Rhodotorula toruloides RHTO_01303 PCI domain containing protein

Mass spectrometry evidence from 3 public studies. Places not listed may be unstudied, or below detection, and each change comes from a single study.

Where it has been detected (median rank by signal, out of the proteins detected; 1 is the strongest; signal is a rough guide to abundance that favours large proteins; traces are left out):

cultured cells [#390 of 2800 (3 studies, 300 to 440)]

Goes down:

120 h stationary phase vs 48 h exponential phase — Rhodotorula toruloides cells grown on xylose in batch bioreactors — 1.9x (n=3)
168 h late stationary phase vs 48 h exponential phase — Rhodotorula toruloides cells grown on xylose in batch bioreactors — 1.9x (n=3)